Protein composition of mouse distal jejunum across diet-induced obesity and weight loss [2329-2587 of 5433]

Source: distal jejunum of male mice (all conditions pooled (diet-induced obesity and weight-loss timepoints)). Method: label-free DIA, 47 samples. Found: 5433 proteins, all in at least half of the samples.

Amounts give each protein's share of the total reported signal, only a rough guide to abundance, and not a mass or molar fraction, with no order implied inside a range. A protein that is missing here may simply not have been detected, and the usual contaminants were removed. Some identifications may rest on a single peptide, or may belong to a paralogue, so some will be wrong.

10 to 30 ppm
Abcb11; Abcd1; Abhd12; Acad8; Acat2; Acot9; Acp6; Acss1; Adprs; Ahsg; Ak2; Alg6; Alg8; Alg9; Alox5; Alox8; Alyref; Ap3s1; Arhgap18.
Arhgef2; Arrb1; Ascc1; Atg16l1; Atp13a1; Atp6v0a2; Atp6v1c1; Atp9a; Bag6; Bscl2; Btnl2; Bzw1; Bzw2; C5; Ca12; Ca6; Cad; Cant1; Carnmt1.
Ccdc25; Cd81; Cd99; Cdc42bpb; Cds1; Celf2; Cenpx; Cfd; Ckap5; Clcc1; Clint1; Cmas; Cmpk1; Cnpy2; Cnrip1; Cryzl1; Csnk1d; Ctbp1; Ctbs.
Cutc; Czib; Dctn6; Ddi2; Dek; Dhfr; Dhrs7; Dmd; Dnajc19; Dock5; Ecsit; Edem3; Efnb1; Eloc; Elp2; Emp3; Entpd5; Entpd8; Esam.
Espn; Extl2; F2; Fam234b; Far2; Fermt3; Fgf2; Flrt3; Frmpd1; Fxn; Galc; Gcdh; Gfus; Gimd1; Gnao1; Gps1; Gstm5; Gstt2; H1-4.
H2-Q10; Habp2; Hdgfl3; Hnmt; Hnrnpab; Hnrnpdl; Hnrnph2; Hpgd; Hs2st1; Htatsf1; Igkv9-120; Il6st; Ilk; Inpp5d; Ipo5; Isca2; Jund; Kcnab1; Kcnma1.
Kdelr3; Kpna6; Lactb2; Lamtor2; Lmf2; Lrba; Lss; Luc7l3; Magi1; Marveld1; Mblac1; Mertk; Micos10; Mix23; Mrpl45; Mrps2; Mrps34; Mup20; Naa15.
Nat8f5; Ncald; Ncam2; Nckap1; Ndufb9; Nol11; Npl; Nqo1; Nrp1; Nsun2; Nudt2; Nup98; Osbpl10; Oxa1l; Ig heavy chain V region (P01741); Ig heavy chain V region MOPC 141 (P01819); Pak1ip1; Papln; Parp3.
Pc; Pcbp2; Pdcd6ip; Pde12; Pde6d; Pecam1; Pecr; Pex11b; Pex7; Pgm2l1; Phpt1; Picalm; Pla2g15; Plp2; Plvap; Pomgnt2; Ppa2; Ppil1; Ppip5k2.
Ppp2r1a; Ppp6r3; Prkab1; Prpf38b; Prss30; Psca; Psmd7; Ptges2; Ptgis; Ptpa; Protein C19orf12 homolog (Q8WUR0); Qdpr; Rab25; Rab33b; Ralb; Rbm12; Rbmx; Rela; Rhot1.
Ric8b; Ripk3; Rpp30; Rtn4; Ruvbl2; S100a4; Sar1b; Sdr39u1; Sec23a; Sec23ip; Septin9; Serping1; Setd7; Sfrp1; Slamf7; Slc16a7; Slc26a6; Slc27a2; Slc29a1.
Slc2a1; Slc34a3; Slc6a20a; Smarcc1; Smarcc2; Smc3; Snx5; Snx9; Sppl2a; Spr; Stard5; Stat1; Stim1; Strip1; Stx12; Suclg2; Sumo3; Suox; Svil.
Tbc1d24; Tbk1; Them6; Thumpd1; Timm23; Tmem186; Tmx2; Tnpo1; Tpd52l1; Trap1; Trpc6; Txn2; Ubr4; Uckl1; Uqcc1; Uso1; Usp4; Utp15; Vcan.
Vipas39; Vta1; Was; Wdr45; Wdr45b; Wdr82; Xpo5; Xxylt1; Yif1a; Ykt6; Zfyve19; Znf207.